Title: Mus musculus Leucine-rich repeat-containing G-protein coupled receptor 5 (Lgr5)

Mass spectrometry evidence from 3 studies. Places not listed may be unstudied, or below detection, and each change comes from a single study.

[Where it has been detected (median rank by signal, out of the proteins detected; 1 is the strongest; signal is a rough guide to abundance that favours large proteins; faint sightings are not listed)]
* hepatoma cells	rank 4500 of 8600 (1 study)
* Hepa 1-6 cells	rank 5100 of 7800 (1 study)
* fibroblasts	rank 5500 of 7900 (1 study)

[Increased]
* 6-AN/Cys@ZIF-8 (24 h) vs untreated — mouse Hepa1-6 hepatoma cells — 1.6-fold (n=4)